== ACLY, ATP-citrate synthase, Felis catus [A0ABI8A244] ==

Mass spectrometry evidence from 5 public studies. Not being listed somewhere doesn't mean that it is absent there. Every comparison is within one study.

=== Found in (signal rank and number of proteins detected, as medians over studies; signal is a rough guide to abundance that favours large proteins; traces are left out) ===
• renal cortex  #250 of 2600 (1 study)
• oocytes  #340 of 3200 (1 study)
• renal medulla  #330 of 2400 (1 study)
• brain  #450 of 1300 (1 study)
• skeletal muscle  #800 of 2100 (1 study)
• blood serum  #1100 of 1600 (1 study)
• connective tissue  #1200 of 1800 (1 study)